## Coiled-coil domain-containing protein 71 (Ccdc71), Mus musculus

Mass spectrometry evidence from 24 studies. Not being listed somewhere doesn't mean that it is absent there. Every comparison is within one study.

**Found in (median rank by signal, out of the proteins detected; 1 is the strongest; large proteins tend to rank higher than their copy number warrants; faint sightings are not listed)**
• IMG microglial cells [rank 270 of 7800 (2 studies, 130 to 410)]
• feces [rank 190 of 990 (1 study)]
• Th2 cells [rank 690 of 7100 (1 study)]
• CGR8 cells [rank 890 of 6000 (1 study)]
• C2C12 cells [rank 1100 of 7200 (1 study)]
• gonadal white adipocytes [rank 1300 of 7600 (1 study)]
• somites [rank 2200 of 7800 (1 study)]
• naive CD4+ T cells [rank 1700 of 4500 (1 study)]
• posterior presomitic mesoderm [rank 2300 of 7800 (1 study)]
• anterior presomitic mesoderm [rank 2400 of 7800 (1 study)]
• CD4+ T cells [rank 4100 of 7100 (3 studies, 460 to 4800)]
• hepatoma cells [rank 4900 of 8600 (1 study)]

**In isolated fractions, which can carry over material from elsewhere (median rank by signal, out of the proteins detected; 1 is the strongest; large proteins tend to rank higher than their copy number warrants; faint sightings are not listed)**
• mesothelial cells, cytosol [rank 640 of 2600 (1 study)]
• hepatic stellate cells, cytosol [rank 760 of 3100 (1 study)]
• gonadal white adipocytes, culture medium [rank 1400 of 6900 (1 study)]
• C2C12 cells, nucleus [rank 1400 of 5800 (1 study)]

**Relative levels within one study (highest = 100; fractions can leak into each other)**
• fractions of neural stem cells: nucleus 100

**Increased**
• DSS colitis day 80 vs healthy — decellularized extracellular matrix of colon from mice — quantified only in DSS day 80 (n=5)
• day 3 vs day 0 of reprogramming, CYLD-deficient — mouse embryonic fibroblasts and early iPSC colonies during reprogramming with Yamanaka factors — 1.6x (n=3)
• 50 nM rapamycin (40 h) vs DMSO in Elp3 knockout cells — mouse EPP2 pancreatic cancer cells with doxycycline-induced Cas9 — 1.5x (n=5)
• medium from Atg7 knockout adipocytes vs medium from wild type adipocytes, both on high-fat diet — medium conditioned for 24 h by gonadal white adipose tissue adipocytes from high-fat-diet-fed mice — 1.5x (n=4)

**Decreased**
• activated vs naive — primary B cells from mouse lymph nodes — 8.2x (n=3)
• LPS and IL-4 (24 h) vs naive — CD19+ B cells sorted from lymph nodes of adult C57BL/6 mice — 2.2x (n=3)
• anti-CD40 (40 h) vs naive — B cells purified from lymph nodes of adult C57BL/6 mice — 2.5x (n=3)
• anti-CD40 + IL-4 (40 h) vs naive — B cells purified from lymph nodes of adult C57BL/6 mice — 2.4x (n=3)
• anti-IgM (40 h) vs naive — B cells purified from lymph nodes of adult C57BL/6 mice — 4.6x (n=3)
• anti-IgM + anti-CD40 (40 h) vs naive — B cells purified from lymph nodes of adult C57BL/6 mice — 3.5x (n=3); this study has 2 more such comparisons
• 4 weeks vs 1 week of age — brain of C57BL/6J mice — 2.1x (n=9)
• CD3/CD28 activation for 48 h vs non-stimulated, empty vector — primary CD4+ T cells from mice transduced with an empty vector — 1.5x (n=4)
• CD3/CD28 stimulation for 48 h vs not stimulated, Foxk1 knockout — CD8+ T cells from wild-type mice — 2.1x (n=4)
• wild-type C. rodentium-attached cells (6 dpi) vs uninfected — EpCAM+ colonic epithelial cells sorted from distal colon of C57BL/6 mice — 1.4x (n=3)
• CRM12 C. rodentium-attached cells (6 dpi) vs uninfected — EpCAM+ colonic epithelial cells sorted from distal colon of C57BL/6 mice — 1.3x (n=3)

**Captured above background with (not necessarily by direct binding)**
• Mta2-GFP pull-down vs untagged control pull-down — anti-GFP pull-downs from nuclear extracts of mouse E14 embryonic stem cells — quantified only in Mta2 bait (n=3, technical repeats)
• Mta2-GFP pull-down vs untagged control pull-down, both after Mbd3 deletion — anti-GFP pull-downs from nuclear extracts of mouse E14 embryonic stem cells — quantified only in Mta2 bait Mbd3 deleted (n=3, technical repeats)
• Mta3-FLAG pull-down vs untagged control pull-down — anti-FLAG pull-downs from nuclear extracts of mouse E14 embryonic stem cells — quantified only in Mta3 bait (n=3, technical repeats)
• Mta3-FLAG pull-down vs untagged control pull-down, both after Mbd3 deletion — anti-FLAG pull-downs from nuclear extracts of mouse E14 embryonic stem cells — quantified only in Mta3 bait Mbd3 deleted (n=3, technical repeats)

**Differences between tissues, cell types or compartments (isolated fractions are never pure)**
• nucleus vs cytosol — mouse neural stem cells — quantified only in nucleus (n=4)